P0C1M0 (ATP synthase subunit gamma, chloroplastic) in Zea mays

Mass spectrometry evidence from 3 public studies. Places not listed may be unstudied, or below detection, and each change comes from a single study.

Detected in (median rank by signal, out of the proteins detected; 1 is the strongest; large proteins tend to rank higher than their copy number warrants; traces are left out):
leaf; #120 of 1400 (2 studies, 66 to 170)
leaf (Zea mays with Bipolaris maydis); #220 of 680 (1 study)

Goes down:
leaves of popcorn maize seedlings of the osmotic-tolerant inbred line 1824-2 | PEG osmotic stress vs control in tolerant line | 13-fold (n=3)
leaves of popcorn maize seedlings of the osmotic-sensitive inbred line 1877-3 | PEG osmotic stress vs control in sensitive line | 14-fold (n=3)